Title: GCR2 – Glycolytic genes transcriptional activator GCR2 in Saccharomyces cerevisiae

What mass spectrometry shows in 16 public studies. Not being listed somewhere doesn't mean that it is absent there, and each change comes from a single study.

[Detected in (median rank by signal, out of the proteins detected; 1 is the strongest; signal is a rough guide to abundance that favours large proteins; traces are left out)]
- cultured cells; #2500 of 4100 (14 studies, middle half 2100 to 2800)

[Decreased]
- nitrogen limitation (C/N 50) vs carbon limitation — Saccharomyces cerevisiae chemostat cultures at dilution rate 0.2 per hour — 1.4-fold (n=2)
- desiccated and rehydrated soluble fraction vs total lysate — clarified lysate of Saccharomyces cerevisiae BY4742 cells from log-phase culture — 1.7-fold (n=3)

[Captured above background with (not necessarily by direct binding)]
- EWS::FLI1-expressing cells vs empty plasmid cells, anti-EWSR1 pull-down — anti-EWSR1 immunoprecipitates from Saccharomyces cerevisiae cells — 2.5-fold (n=3)

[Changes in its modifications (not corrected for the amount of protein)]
- S247 phosphorylation (Q01722): nitrogen starvation vs exponential growth, wild type — Saccharomyces cerevisiae wild-type cells grown in synthetic dextrose complete medium — 2-fold lower (n=6)
- S249 phosphorylation (Q01722): nitrogen starvation vs exponential growth, wild type — Saccharomyces cerevisiae wild-type cells grown in synthetic dextrose complete medium — 1.9-fold lower (n=6)
- S348 phosphorylation (Q01722): nitrogen starvation vs exponential growth, wild type — Saccharomyces cerevisiae wild-type cells grown in synthetic dextrose complete medium — 2.1-fold lower (n=6)